capn1 – Keratin 5, gene 2 in Xenopus tropicalis

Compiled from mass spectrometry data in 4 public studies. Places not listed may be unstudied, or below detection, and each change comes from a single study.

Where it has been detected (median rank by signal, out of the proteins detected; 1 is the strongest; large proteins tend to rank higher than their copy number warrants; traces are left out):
toe tip | #82 of 2300 (1 study)
stratum corneum | #160 of 290 (1 study)
embryo | #600 of 1900 (1 study)

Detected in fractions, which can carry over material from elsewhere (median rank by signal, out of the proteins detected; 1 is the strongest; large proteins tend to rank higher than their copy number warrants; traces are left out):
skin, stratum corneum | #54 of 1200 (1 study)